Sus scrofa LAMTOR2 – Late endosomal/lysosomal adaptor, MAPK and MTOR activator 2

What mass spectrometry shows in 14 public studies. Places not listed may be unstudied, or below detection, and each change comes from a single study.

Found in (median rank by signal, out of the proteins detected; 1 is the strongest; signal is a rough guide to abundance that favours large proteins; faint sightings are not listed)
• liver — no. 1600 of 5600 (1 study)
• lung — no. 1600 of 4600 (1 study)
• pancreatic ductal organoids — no. 2300 of 8300 (1 study)
• lung — no. 2000 of 6100 (1 study)
• skeletal muscle — no. 1800 of 3000 (1 study)
• airway leukocytes — no. 1600 of 2400 (1 study)
• left atrium — no. 2500 of 5200 (1 study)
• heart left ventricle — no. 2100 of 3500 (1 study)
• longissimus dorsi muscle — no. 2600 of 5100 (1 study)
• right atrium — no. 2600 of 5200 (1 study)
• lung upper lobe — no. 2000 of 2900 (1 study)
• pancreas — no. 3000 of 6500 (2 studies, 1800 to 4300)
• right ventricle — no. 2700 of 5000 (1 study)
• lung lower lobe — no. 2200 of 3200 (1 study)
• left ventricle — no. 2900 of 5000 (1 study)
• pituitary gland — no. 3300 of 6400 (1 study)
• anterior pituitary cells — no. 4500 of 6400 (1 study)